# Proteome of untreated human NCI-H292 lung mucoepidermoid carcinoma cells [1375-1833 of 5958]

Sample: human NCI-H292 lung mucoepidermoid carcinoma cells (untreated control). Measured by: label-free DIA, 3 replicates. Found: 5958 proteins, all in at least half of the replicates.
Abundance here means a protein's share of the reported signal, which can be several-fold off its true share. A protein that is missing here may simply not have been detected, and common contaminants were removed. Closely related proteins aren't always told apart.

| rank | gene name | accession | abundance (ppm) | seen in |
| --- | --- | --- | --- | --- |
| 1375 | STK25/STK26/STK24 | O00506 | 110 | 3/3 |
| 1376 | PSMG1 | O95456 | 110 | 3/3 |
| 1377 | VASP | P50552 | 110 | 3/3 |
| 1378 | MRTO4 | Q9UKD2 | 110 | 3/3 |
| 1379 | NPM3 | O75607 | 110 | 3/3 |
| 1380 | RBX1 | P62877 | 110 | 3/3 |
| 1381 | HLA-A | P04439 | 110 | 3/3 |
| 1382 | RHOG | P84095 | 110 | 3/3 |
| 1383 | PSMD5 | Q16401 | 110 | 3/3 |
| 1384 | AAAS | Q9NRG9 | 110 | 3/3 |
| 1385 | M6PR | P20645 | 110 | 3/3 |
| 1386 | SDHB | P21912 | 110 | 3/3 |
| 1387 | MTA2 | O94776 | 110 | 3/3 |
| 1388 | TSN | Q15631 | 110 | 3/3 |
| 1389 | QDPR | P09417 | 110 | 3/3 |
| 1390 | TIPRL | O75663 | 110 | 3/3 |
| 1391 | SF3A2 | Q15428 | 110 | 3/3 |
| 1392 | NIBAN1 | Q9BZQ8 | 110 | 3/3 |
| 1393 | VAPB | O95292 | 110 | 3/3 |
| 1394 | BOLA2 | Q9H3K6 | 110 | 3/3 |
| 1395 | DDX42 | Q86XP3 | 110 | 3/3 |
| 1396 | CARS1 | P49589 | 110 | 3/3 |
| 1397 | B2M | P61769 | 110 | 3/3 |
| 1398 | NDUFB11 | Q9NX14 | 110 | 3/3 |
| 1399 | NMT1 | P30419 | 110 | 3/3 |
| 1400 | AJUBA | Q96IF1 | 110 | 3/3 |
| 1401 | RBM25 | P49756 | 110 | 3/3 |
| 1402 | PDXDC1 | Q6P996 | 110 | 3/3 |
| 1403 | HYPK | Q9NX55 | 110 | 3/3 |
| 1404 | ADD1 | P35611 | 110 | 3/3 |
| 1405 | CDV3 | Q9UKY7 | 110 | 3/3 |
| 1406 | PRPF40A | O75400 | 110 | 3/3 |
| 1407 | NHP2 | Q9NX24 | 110 | 3/3 |
| 1408 | SLC27A2 | O14975 | 110 | 3/3 |
| 1409 | DCTN1 | Q14203 | 110 | 3/3 |
| 1410 | HK2 | P52789 | 110 | 3/3 |
| 1411 | VPS4B | O75351 | 110 | 3/3 |
| 1412 | SCO1 | O75880 | 110 | 3/3 |
| 1413 | DYNC1LI1 | Q9Y6G9 | 110 | 3/3 |
| 1414 | NPLOC4 | Q8TAT6 | 110 | 3/3 |
| 1415 | RAB8A | P61006 | 110 | 3/3 |
| 1416 | KTN1 | Q86UP2 | 110 | 3/3 |
| 1417 | RPS6KA1 | Q15418 | 110 | 3/3 |
| 1418 | NIT2 | Q9NQR4 | 110 | 3/3 |
| 1419 | MBOAT7 | Q96N66 | 110 | 3/3 |
| 1420 | EML2 | O95834 | 110 | 3/3 |
| 1421 | CDK11B | P21127 | 110 | 3/3 |
| 1422 | ACTA2/ACTG2 | P62736 | 110 | 3/3 |
| 1423 | POFUT1 | Q9H488 | 110 | 3/3 |
| 1424 | LEMD2 | Q8NC56 | 110 | 3/3 |
| 1425 | IPO4 | Q8TEX9 | 110 | 3/3 |
| 1426 | ADISSP | Q9GZN8 | 110 | 3/3 |
| 1427 | NUP85 | Q9BW27 | 110 | 3/3 |
| 1428 | SH3BGRL | O75368 | 110 | 3/3 |
| 1429 | CELF1 | Q92879 | 110 | 3/3 |
| 1430 | SLC25A20 | O43772 | 110 | 3/3 |
| 1431 | MAP2K1 | Q02750 | 110 | 3/3 |
| 1432 | SPCS1 | Q9Y6A9 | 110 | 3/3 |
| 1433 | PACSIN1 | Q9BY11 | 110 | 3/3 |
| 1434 | AP2S1 | P53680 | 110 | 3/3 |
| 1435 | NUP133 | Q8WUM0 | 110 | 3/3 |
| 1436 | SMAD3/SMAD2 | P84022 | 110 | 3/3 |
| 1437 | TWF1 | Q12792 | 110 | 3/3 |
| 1438 | SMU1 | Q2TAY7 | 110 | 3/3 |
| 1439 | PLD3 | Q8IV08 | 110 | 3/3 |
| 1440 | PNPT1 | Q8TCS8 | 110 | 3/3 |
| 1441 | S100A13 | Q99584 | 110 | 3/3 |
| 1442 | GORASP2 | Q9H8Y8 | 110 | 3/3 |
| 1443 | CYB5B | O43169 | 110 | 3/3 |
| 1444 | PRPS1 | P60891 | 110 | 3/3 |
| 1445 | NUP155 | O75694 | 110 | 3/3 |
| 1446 | MRPL15 | Q9P015 | 110 | 3/3 |
| 1447 | CFL2 | Q9Y281 | 110 | 3/3 |
| 1448 | PFDN2 | Q9UHV9 | 110 | 3/3 |
| 1449 | NCKAP1 | Q9Y2A7 | 110 | 3/3 |
| 1450 | NCBP1 | Q09161 | 110 | 3/3 |
| 1451 | SOD2 | P04179 | 110 | 3/3 |
| 1452 | WDR77 | Q9BQA1 | 110 | 3/3 |
| 1453 | MOV10 | Q9HCE1 | 110 | 3/3 |
| 1454 | RAD21 | O60216 | 110 | 3/3 |
| 1455 | SWAP70 | Q9UH65 | 110 | 3/3 |
| 1456 | RBMS2 | Q15434 | 110 | 3/3 |
| 1457 | NRDC | O43847 | 110 | 3/3 |
| 1458 | PDHX | O00330 | 110 | 3/3 |
| 1459 | RGPD4 | Q7Z3J3 | 110 | 3/3 |
| 1460 | MRPL54 | Q6P161 | 110 | 3/3 |
| 1461 | PRPSAP2 | O60256 | 110 | 3/3 |
| 1462 | PPL | O60437 | 110 | 3/3 |
| 1463 | FARSA | Q9Y285 | 110 | 3/3 |
| 1464 | SCRIB | Q14160 | 110 | 3/3 |
| 1465 | ECHDC1 | Q9NTX5 | 110 | 3/3 |
| 1466 | PLXNB2 | O15031 | 110 | 3/3 |
| 1467 | PTGR1 | Q14914 | 110 | 3/3 |
| 1468 | CNP | P09543 | 110 | 3/3 |
| 1469 | PSMF1 | Q92530 | 110 | 3/3 |
| 1470 | ALDH3A2 | P51648 | 110 | 3/3 |
| 1471 | CLPB | Q9H078 | 110 | 3/3 |
| 1472 | IDH2 | P48735 | 110 | 3/3 |
| 1473 | TPP2 | P29144 | 100 | 3/3 |
| 1474 | BRIX1 | Q8TDN6 | 100 | 3/3 |
| 1475 | TBCB | Q99426 | 100 | 3/3 |
| 1476 | PTGR2 | Q8N8N7 | 100 | 3/3 |
| 1477 | KPNA6 | O60684 | 100 | 3/3 |
| 1478 | LSM6 | P62312 | 100 | 3/3 |
| 1479 | SSH3 | Q8TE77 | 100 | 3/3 |
| 1480 | PTPN1 | P18031 | 100 | 3/3 |
| 1481 | UBA5 | Q9GZZ9 | 100 | 3/3 |
| 1482 | DRG1 | Q9Y295 | 100 | 3/3 |
| 1483 | SAFB2 | Q14151 | 100 | 3/3 |
| 1484 | TRIP10 | Q15642 | 100 | 3/3 |
| 1485 | PSIP1 | O75475 | 100 | 3/3 |
| 1486 | FLII | Q13045 | 100 | 3/3 |
| 1487 | GNS | P15586 | 100 | 3/3 |
| 1488 | STT3B | Q8TCJ2 | 100 | 3/3 |
| 1489 | GPD1L | Q8N335 | 100 | 3/3 |
| 1490 | UBXN4 | Q92575 | 100 | 3/3 |
| 1491 | EPHX1 | P07099 | 100 | 3/3 |
| 1492 | PICALM | Q13492 | 100 | 3/3 |
| 1493 | FXR1 | P51114 | 100 | 3/3 |
| 1494 | NCK1 | P16333 | 100 | 3/3 |
| 1495 | SNRPB2 | P08579 | 100 | 3/3 |
| 1496 | LSM8 | O95777 | 100 | 3/3 |
| 1497 | DNM2 | P50570 | 100 | 3/3 |
| 1498 | HNRNPLL | Q8WVV9 | 100 | 3/3 |
| 1499 | TXNRD3 | Q86VQ6 | 100 | 2/3 |
| 1500 | USP7 | Q93009 | 100 | 3/3 |
| 1501 | DHCR7 | Q9UBM7 | 100 | 3/3 |
| 1502 | ILK | Q13418 | 100 | 3/3 |
| 1503 | CSNK2A2 | P19784 | 100 | 3/3 |
| 1504 | NDUFA12 | Q9UI09 | 100 | 3/3 |
| 1505 | CDK5 | Q00535 | 100 | 3/3 |
| 1506 | HACD3 | Q9P035 | 100 | 3/3 |
| 1507 | TMEM165 | Q9HC07 | 100 | 3/3 |
| 1508 | NOP2 | P46087 | 100 | 3/3 |
| 1509 | LSM2 | Q9Y333 | 100 | 3/3 |
| 1510 | MRPL18 | Q9H0U6 | 100 | 3/3 |
| 1511 | DNAJA3 | Q96EY1 | 100 | 3/3 |
| 1512 | GSPT1 | P15170 | 100 | 3/3 |
| 1513 | CLPX | O76031 | 100 | 3/3 |
| 1514 | ELOB | Q15370 | 100 | 3/3 |
| 1515 | ABCD3 | P28288 | 100 | 3/3 |
| 1516 | PLS1 | Q14651 | 100 | 3/3 |
| 1517 | NDUFS5 | O43920 | 100 | 3/3 |
| 1518 | GRWD1 | Q9BQ67 | 100 | 3/3 |
| 1519 | MACROD1 | Q9BQ69 | 100 | 3/3 |
| 1520 | MRPL39 | Q9NYK5 | 100 | 3/3 |
| 1521 | ADAM9 | Q13443 | 100 | 3/3 |
| 1522 | SLC25A11 | Q02978 | 100 | 3/3 |
| 1523 | UAP1 | Q16222 | 100 | 3/3 |
| 1524 | CIAPIN1 | Q6FI81 | 100 | 3/3 |
| 1525 | SRSF5 | Q13243 | 100 | 3/3 |
| 1526 | SYMPK | Q92797 | 100 | 3/3 |
| 1527 | GRHPR | Q9UBQ7 | 100 | 3/3 |
| 1528 | UBAP2L | Q14157 | 100 | 3/3 |
| 1529 | SRSF4 | Q08170 | 100 | 3/3 |
| 1530 | SNX12 | Q9UMY4 | 100 | 3/3 |
| 1531 | NHERF1 | O14745 | 100 | 3/3 |
| 1532 | JUNB | P17275 | 100 | 3/3 |
| 1533 | TRMT10C | Q7L0Y3 | 100 | 3/3 |
| 1534 | METAP2 | P50579 | 99 | 3/3 |
| 1535 | SARG | Q9BW04 | 99 | 3/3 |
| 1536 | RBM17 | Q96I25 | 99 | 3/3 |
| 1537 | U2SURP | O15042 | 99 | 3/3 |
| 1538 | OGA | O60502 | 99 | 3/3 |
| 1539 | VWA8 | A3KMH1 | 99 | 3/3 |
| 1540 | GOLIM4 | O00461 | 99 | 3/3 |
| 1541 | SRP19 | P09132 | 99 | 3/3 |
| 1542 | COPE | O14579 | 99 | 3/3 |
| 1543 | MRPL24 | Q96A35 | 99 | 3/3 |
| 1544 | FAM162A | Q96A26 | 99 | 3/3 |
| 1545 | ACADM | P11310 | 99 | 3/3 |
| 1546 | CYFIP1 | Q7L576 | 99 | 3/3 |
| 1547 | PRPF4 | O43172 | 99 | 3/3 |
| 1548 | NUDCD3 | Q8IVD9 | 98 | 3/3 |
| 1549 | PYM1 | Q9BRP8 | 98 | 3/3 |
| 1550 | CISD2 | Q8N5K1 | 98 | 3/3 |
| 1551 | PTTG1IP | P53801 | 98 | 3/3 |
| 1552 | EBNA1BP2 | Q99848 | 98 | 3/3 |
| 1553 | DHRS1 | Q96LJ7 | 98 | 3/3 |
| 1554 | WBP11 | Q9Y2W2 | 98 | 3/3 |
| 1555 | MRE11 | P49959 | 98 | 3/3 |
| 1556 | ZFR | Q96KR1 | 98 | 3/3 |
| 1557 | EMC1 | Q8N766 | 98 | 3/3 |
| 1558 | PRCP | P42785 | 98 | 3/3 |
| 1559 | CCNK | O75909 | 98 | 3/3 |
| 1560 | PTK7 | Q13308 | 98 | 3/3 |
| 1561 | KRAS | P01116 | 98 | 3/3 |
| 1562 | ACTR1B | P42025 | 98 | 3/3 |
| 1563 | CHERP | Q8IWX8 | 98 | 3/3 |
| 1564 | PRMT3 | O60678 | 97 | 3/3 |
| 1565 | PAK1/PAK2 | Q13153 | 97 | 3/3 |
| 1566 | ECPAS | Q5VYK3 | 97 | 3/3 |
| 1567 | PGRMC2 | O15173 | 97 | 3/3 |
| 1568 | MAP2K2 | P36507 | 97 | 3/3 |
| 1569 | HMGN1 | P05114 | 97 | 3/3 |
| 1570 | LSM4 | Q9Y4Z0 | 97 | 3/3 |
| 1571 | BPNT1 | O95861 | 97 | 3/3 |
| 1572 | MAPK8 | P45983 | 97 | 3/3 |
| 1573 | UGDH | O60701 | 97 | 3/3 |
| 1574 | GABPA | Q06546 | 97 | 3/3 |
| 1575 | POR | P16435 | 97 | 3/3 |
| 1576 | YTHDC2 | Q9H6S0 | 97 | 3/3 |
| 1577 | MISP | Q8IVT2 | 97 | 3/3 |
| 1578 | LLGL1 | Q15334 | 97 | 3/3 |
| 1579 | CAB39L | Q9H9S4 | 97 | 3/3 |
| 1580 | TSR1 | Q2NL82 | 97 | 3/3 |
| 1581 | HDAC2 | Q92769 | 97 | 3/3 |
| 1582 | MSH6 | P52701 | 97 | 3/3 |
| 1583 | SACM1L | Q9NTJ5 | 96 | 3/3 |
| 1584 | ABRACL | Q9P1F3 | 96 | 3/3 |
| 1585 | CMAS | Q8NFW8 | 96 | 3/3 |
| 1586 | SLC7A1 | P30825 | 96 | 3/3 |
| 1587 | DDX23 | Q9BUQ8 | 96 | 3/3 |
| 1588 | UCHL3 | P15374 | 96 | 3/3 |
| 1589 | TMOD3 | Q9NYL9 | 96 | 3/3 |
| 1590 | IWS1 | Q96ST2 | 96 | 3/3 |
| 1591 | ERBIN | Q96RT1 | 96 | 3/3 |
| 1592 | SF3B6 | Q9Y3B4 | 96 | 3/3 |
| 1593 | NOC2L | Q9Y3T9 | 96 | 3/3 |
| 1594 | CSNK2B | P67870 | 95 | 3/3 |
| 1595 | SLK | Q9H2G2 | 95 | 3/3 |
| 1596 | GCLC | P48506 | 95 | 3/3 |
| 1597 | SMAD5 | Q99717 | 95 | 3/3 |
| 1598 | ATP6V1E1 | P36543 | 95 | 3/3 |
| 1599 | SEC24D | O94855 | 95 | 3/3 |
| 1600 | UMPS | P11172 | 95 | 3/3 |
| 1601 | STRIP1 | Q5VSL9 | 95 | 3/3 |
| 1602 | RSU1 | Q15404 | 95 | 3/3 |
| 1603 | NUBP2 | Q9Y5Y2 | 95 | 3/3 |
| 1604 | SEC24B | O95487 | 95 | 3/3 |
| 1605 | GLDC | P23378 | 95 | 3/3 |
| 1606 | GIPC1 | O14908 | 95 | 3/3 |
| 1607 | EIF3H | O15372 | 95 | 3/3 |
| 1608 | SLC35B2 | Q8TB61 | 95 | 3/3 |
| 1609 | CCDC47 | Q96A33 | 94 | 3/3 |
| 1610 | PPP3CA | Q08209 | 94 | 3/3 |
| 1611 | MED1 | Q15648 | 94 | 3/3 |
| 1612 | POLR2B | P30876 | 94 | 3/3 |
| 1613 | HSDL2 | Q6YN16 | 94 | 3/3 |
| 1614 | TNS3 | Q68CZ2 | 94 | 3/3 |
| 1615 | IMPA1 | P29218 | 94 | 3/3 |
| 1616 | NCLN | Q969V3 | 94 | 3/3 |
| 1617 | PRKAR1A | P10644 | 94 | 3/3 |
| 1618 | UBTF | P17480 | 94 | 3/3 |
| 1619 | CPD | O75976 | 94 | 3/3 |
| 1620 | PQBP1 | O60828 | 94 | 3/3 |
| 1621 | NDUFA10 | O95299 | 93 | 3/3 |
| 1622 | PPP1R14B | Q96C90 | 93 | 3/3 |
| 1623 | TARS3 | A2RTX5 | 93 | 3/3 |
| 1624 | DDX47 | Q9H0S4 | 93 | 3/3 |
| 1625 | NUP43 | Q8NFH3 | 93 | 3/3 |
| 1626 | CYRIB | Q9NUQ9 | 93 | 3/3 |
| 1627 | POLR2C | P19387 | 93 | 3/3 |
| 1628 | NTPCR | Q9BSD7 | 93 | 3/3 |
| 1629 | DAP3 | P51398 | 93 | 3/3 |
| 1630 | COMT | P21964 | 93 | 3/3 |
| 1631 | EI24 | O14681 | 93 | 3/3 |
| 1632 | EXOSC1 | Q9Y3B2 | 92 | 3/3 |
| 1633 | GNA14/GNA11/GNAQ | O95837 | 92 | 3/3 |
| 1634 | MRPS22 | P82650 | 92 | 3/3 |
| 1635 | NAPRT | Q6XQN6 | 92 | 3/3 |
| 1636 | DENR | O43583 | 92 | 3/3 |
| 1637 | THOC6 | Q86W42 | 92 | 3/3 |
| 1638 | GSDMD | P57764 | 92 | 3/3 |
| 1639 | MYBBP1A | Q9BQG0 | 92 | 3/3 |
| 1640 | PALLD | Q8WX93 | 92 | 3/3 |
| 1641 | PMPCB | O75439 | 92 | 3/3 |
| 1642 | ANKFY1 | Q9P2R3 | 92 | 3/3 |
| 1643 | RAB5IF | Q9BUV8 | 92 | 3/3 |
| 1644 | TMED7 | Q9Y3B3 | 92 | 3/3 |
| 1645 | SHMT1 | P34896 | 91 | 3/3 |
| 1646 | NDRG3 | Q9UGV2 | 91 | 3/3 |
| 1647 | UTRN | P46939 | 91 | 3/3 |
| 1648 | ITPR3 | Q14573 | 91 | 3/3 |
| 1649 | FAM3C | Q92520 | 91 | 3/3 |
| 1650 | CBR4 | Q8N4T8 | 91 | 3/3 |
| 1651 | PEX14 | O75381 | 91 | 3/3 |
| 1652 | PDCD4 | Q53EL6 | 91 | 3/3 |
| 1653 | ASS1 | P00966 | 90 | 3/3 |
| 1654 | PYCR3 | Q53H96 | 90 | 3/3 |
| 1655 | ACOT13 | Q9NPJ3 | 90 | 3/3 |
| 1656 | SRPRB | Q9Y5M8 | 90 | 3/3 |
| 1657 | ZNF185 | O15231 | 90 | 3/3 |
| 1658 | DCTN3 | O75935 | 90 | 3/3 |
| 1659 | ME1 | P48163 | 90 | 3/3 |
| 1660 | IPO9 | Q96P70 | 90 | 3/3 |
| 1661 | GTPBP4 | Q9BZE4 | 90 | 3/3 |
| 1662 | OSBPL3 | Q9H4L5 | 90 | 3/3 |
| 1663 | LIN7C | Q9NUP9 | 90 | 3/3 |
| 1664 | ANP32D/ANP32A | O95626 | 90 | 3/3 |
| 1665 | RPA1 | P27694 | 90 | 3/3 |
| 1666 | CUL1 | Q13616 | 90 | 3/3 |
| 1667 | SEC11A | P67812 | 90 | 3/3 |
| 1668 | AP1G1 | O43747 | 90 | 3/3 |
| 1669 | MIX23 | Q4VC31 | 89 | 3/3 |
| 1670 | NUP54 | Q7Z3B4 | 89 | 3/3 |
| 1671 | APRT | P07741 | 89 | 3/3 |
| 1672 | EXOSC2 | Q13868 | 89 | 3/3 |
| 1673 | DLG1 | Q12959 | 89 | 3/3 |
| 1674 | DDRGK1 | Q96HY6 | 89 | 3/3 |
| 1675 | RANBP6 | O60518 | 89 | 3/3 |
| 1676 | DHRS7 | Q9Y394 | 89 | 3/3 |
| 1677 | UFL1 | O94874 | 89 | 3/3 |
| 1678 | ACOT9 | Q9Y305 | 89 | 3/3 |
| 1679 | OCIAD2 | Q56VL3 | 89 | 3/3 |
| 1680 | PITPNM1 | O00562 | 89 | 3/3 |
| 1681 | SLC16A1 | P53985 | 89 | 3/3 |
| 1682 | SPCS3 | P61009 | 89 | 3/3 |
| 1683 | CTSC | P53634 | 89 | 3/3 |
| 1684 | CSTF3 | Q12996 | 89 | 3/3 |
| 1685 | TPP1 | O14773 | 88 | 3/3 |
| 1686 | SELENOH | Q8IZQ5 | 88 | 3/3 |
| 1687 | FTSJ3 | Q8IY81 | 88 | 3/3 |
| 1688 | EPB41L2 | O43491 | 88 | 3/3 |
| 1689 | PAAF1 | Q9BRP4 | 88 | 3/3 |
| 1690 | POLDIP2 | Q9Y2S7 | 88 | 3/3 |
| 1691 | CNKSR1 | Q969H4 | 88 | 3/3 |
| 1692 | ACBD3 | Q9H3P7 | 88 | 3/3 |
| 1693 | NAA10 | P41227 | 88 | 3/3 |
| 1694 | TACO1 | Q9BSH4 | 88 | 3/3 |
| 1695 | SNX4 | O95219 | 88 | 3/3 |
| 1696 | SCFD1 | Q8WVM8 | 88 | 3/3 |
| 1697 | KPNA3 | O00505 | 88 | 3/3 |
| 1698 | SHTN1 | A0MZ66 | 88 | 3/3 |
| 1699 | TMED4 | Q7Z7H5 | 87 | 3/3 |
| 1700 | MRPS9 | P82933 | 87 | 3/3 |
| 1701 | UFD1 | Q92890 | 87 | 3/3 |
| 1702 | SCAMP3 | O14828 | 87 | 3/3 |
| 1703 | MDN1 | Q9NU22 | 87 | 3/3 |
| 1704 | BYSL | Q13895 | 87 | 3/3 |
| 1705 | ERGIC1 | Q969X5 | 87 | 3/3 |
| 1706 | TST | Q16762 | 87 | 3/3 |
| 1707 | MRPL2 | Q5T653 | 87 | 3/3 |
| 1708 | SRSF10 | O75494 | 87 | 3/3 |
| 1709 | CD14 | P08571 | 87 | 3/3 |
| 1710 | THUMPD1 | Q9NXG2 | 87 | 3/3 |
| 1711 | STARD10 | Q9Y365 | 87 | 3/3 |
| 1712 | ACADSB | P45954 | 87 | 3/3 |
| 1713 | NUP153 | P49790 | 87 | 3/3 |
| 1714 | ITGAL | P20701 | 87 | 2/3 |
| 1715 | NFKB1 | P19838 | 87 | 3/3 |
| 1716 | GALNT2 | Q10471 | 87 | 3/3 |
| 1717 | FOXP1 | Q9H334 | 87 | 3/3 |
| 1718 | SLC16A2 | P36021 | 87 | 3/3 |
| 1719 | TIMM44 | O43615 | 87 | 3/3 |
| 1720 | HMMR | O75330 | 87 | 3/3 |
| 1721 | GNPDA1 | P46926 | 87 | 3/3 |
| 1722 | RCN2 | Q14257 | 87 | 3/3 |
| 1723 | NCAPD2 | Q15021 | 87 | 3/3 |
| 1724 | HSP90AA4P | Q58FG1 | 87 | 3/3 |
| 1725 | DHX36 | Q9H2U1 | 87 | 3/3 |
| 1726 | PTPN11 | Q06124 | 86 | 3/3 |
| 1727 | MRPS35 | P82673 | 86 | 3/3 |
| 1728 | PTGFRN | Q9P2B2 | 86 | 3/3 |
| 1729 | ATP12A | P54707 | 86 | 3/3 |
| 1730 | UBXN1 | Q04323 | 86 | 3/3 |
| 1731 | DCTD | P32321 | 86 | 3/3 |
| 1732 | FIP1L1 | Q6UN15 | 86 | 3/3 |
| 1733 | SRP54 | P61011 | 86 | 3/3 |
| 1734 | EXOSC9 | Q06265 | 86 | 3/3 |
| 1735 | HEBP2 | Q9Y5Z4 | 86 | 3/3 |
| 1736 | CNOT1 | A5YKK6 | 86 | 3/3 |
| 1737 | EIF1 | P41567 | 86 | 3/3 |
| 1738 | GNL1 | P36915 | 86 | 3/3 |
| 1739 | ADI1 | Q9BV57 | 86 | 3/3 |
| 1740 | FLOT2 | Q14254 | 86 | 3/3 |
| 1741 | PPP6R3 | Q5H9R7 | 86 | 3/3 |
| 1742 | UQCRFS1P1/UQCRFS1 | P0C7P4 | 85 | 3/3 |
| 1743 | MYO18A | Q92614 | 85 | 3/3 |
| 1744 | USP10 | Q14694 | 85 | 3/3 |
| 1745 | ARHGEF1 | Q92888 | 85 | 3/3 |
| 1746 | DYNLL2 | Q96FJ2 | 85 | 3/3 |
| 1747 | TPD52 | P55327 | 85 | 3/3 |
| 1748 | MAGED2 | Q9UNF1 | 85 | 3/3 |
| 1749 | PSMB8 | P28062 | 85 | 3/3 |
| 1750 | DDAH1 | O94760 | 85 | 3/3 |
| 1751 | DIS3 | Q9Y2L1 | 85 | 3/3 |
| 1752 | MRPL55 | Q7Z7F7 | 85 | 3/3 |
| 1753 | EIF2B5 | Q13144 | 85 | 3/3 |
| 1754 | UBE2J1 | Q9Y385 | 85 | 3/3 |
| 1755 | MRPS11 | P82912 | 85 | 3/3 |
| 1756 | DDB2 | Q92466 | 85 | 3/3 |
| 1757 | PELP1 | Q8IZL8 | 85 | 3/3 |
| 1758 | STIM1 | Q13586 | 85 | 3/3 |
| 1759 | LSM14A | Q8ND56 | 85 | 3/3 |
| 1760 | PYGB | P11216 | 85 | 3/3 |
| 1761 | UNC45A | Q9H3U1 | 85 | 3/3 |
| 1762 | WASHC2A | Q641Q2 | 84 | 3/3 |
| 1763 | PGM3 | O95394 | 84 | 3/3 |
| 1764 | ECI1 | P42126 | 84 | 3/3 |
| 1765 | NMD3 | Q96D46 | 84 | 3/3 |
| 1766 | PIR | O00625 | 84 | 3/3 |
| 1767 | NUP210 | Q8TEM1 | 84 | 3/3 |
| 1768 | ARFGEF1 | Q9Y6D6 | 84 | 3/3 |
| 1769 | CRK | P46108 | 84 | 3/3 |
| 1770 | CTNNBL1 | Q8WYA6 | 84 | 3/3 |
| 1771 | CYB5R3 | P00387 | 84 | 3/3 |
| 1772 | ARL8B | Q9NVJ2 | 84 | 3/3 |
| 1773 | HDAC1 | Q13547 | 84 | 3/3 |
| 1774 | VAMP2/VAMP3 | P63027 | 84 | 3/3 |
| 1775 | SCYL1 | Q96KG9 | 84 | 3/3 |
| 1776 | XRN2 | Q9H0D6 | 84 | 3/3 |
| 1777 | SNX2 | O60749 | 84 | 3/3 |
| 1778 | DARS2 | Q6PI48 | 84 | 3/3 |
| 1779 | PPIL1 | Q9Y3C6 | 84 | 3/3 |
| 1780 | MRPL45 | Q9BRJ2 | 84 | 3/3 |
| 1781 | CDH3 | P22223 | 83 | 3/3 |
| 1782 | DCUN1D1 | Q96GG9 | 83 | 3/3 |
| 1783 | SNX3 | O60493 | 83 | 3/3 |
| 1784 | SKIC2 | Q15477 | 83 | 3/3 |
| 1785 | NOSIP | Q9Y314 | 83 | 3/3 |
| 1786 | MRPS34 | P82930 | 83 | 3/3 |
| 1787 | HDGFL2 | Q7Z4V5 | 83 | 3/3 |
| 1788 | RBM15 | Q96T37 | 83 | 3/3 |
| 1789 | PRPF3 | O43395 | 83 | 3/3 |
| 1790 | CHMP1B | Q7LBR1 | 83 | 3/3 |
| 1791 | CAST | P20810 | 83 | 3/3 |
| 1792 | ARL1 | P40616 | 83 | 3/3 |
| 1793 | PTCD3 | Q96EY7 | 83 | 3/3 |
| 1794 | TOMM34 | Q15785 | 83 | 3/3 |
| 1795 | CTSL | P07711 | 83 | 3/3 |
| 1796 | CD55 | P08174 | 83 | 3/3 |
| 1797 | PDS5A | Q29RF7 | 83 | 3/3 |
| 1798 | MRPL4 | Q9BYD3 | 83 | 3/3 |
| 1799 | FBXL18 | Q96ME1 | 83 | 3/3 |
| 1800 | HMBS | P08397 | 83 | 3/3 |
| 1801 | PTGES2 | Q9H7Z7 | 83 | 3/3 |
| 1802 | POTEI | P0CG38 | 82 | 3/3 |
| 1803 | PLRG1 | O43660 | 82 | 3/3 |
| 1804 | MVD | P53602 | 82 | 3/3 |
| 1805 | CSNK2A1/CSNK2A3 | P68400 | 82 | 3/3 |
| 1806 | ABCF1 | Q8NE71 | 82 | 3/3 |
| 1807 | ISCU | Q9H1K1 | 82 | 3/3 |
| 1808 | DOCK5 | Q9H7D0 | 82 | 3/3 |
| 1809 | NOP56 | O00567 | 82 | 3/3 |
| 1810 | TMEM87A | Q8NBN3 | 82 | 3/3 |
| 1811 | RRP8 | O43159 | 82 | 3/3 |
| 1812 | NDUFC2 | O95298 | 82 | 3/3 |
| 1813 | STXBP2 | Q15833 | 82 | 3/3 |
| 1814 | FIS1 | Q9Y3D6 | 81 | 3/3 |
| 1815 | OPA1 | O60313 | 81 | 3/3 |
| 1816 | GAPVD1 | Q14C86 | 81 | 3/3 |
| 1817 | NCAPG | Q9BPX3 | 81 | 3/3 |
| 1818 | AKAP8 | O43823 | 81 | 3/3 |
| 1819 | RTCA | O00442 | 81 | 3/3 |
| 1820 | GLO1 | Q04760 | 81 | 3/3 |
| 1821 | IVD | P26440 | 81 | 3/3 |
| 1822 | DPM1 | O60762 | 81 | 3/3 |
| 1823 | TUBG1 | P23258 | 81 | 3/3 |
| 1824 | NSF | P46459 | 81 | 3/3 |
| 1825 | TCEA1 | P23193 | 81 | 3/3 |
| 1826 | CECR2 | Q9BXF3 | 81 | 3/3 |
| 1827 | UBE2E3 | Q969T4 | 81 | 3/3 |
| 1828 | FAM169A | Q9Y6X4 | 81 | 3/3 |
| 1829 | POLR2E | P19388 | 81 | 3/3 |
| 1830 | CAPZA2 | P47755 | 81 | 3/3 |
| 1831 | FBXO22 | Q8NEZ5 | 81 | 3/3 |
| 1832 | AP1M1 | Q9BXS5 | 81 | 3/3 |
| 1833 | NLN | Q9BYT8 | 81 | 3/3 |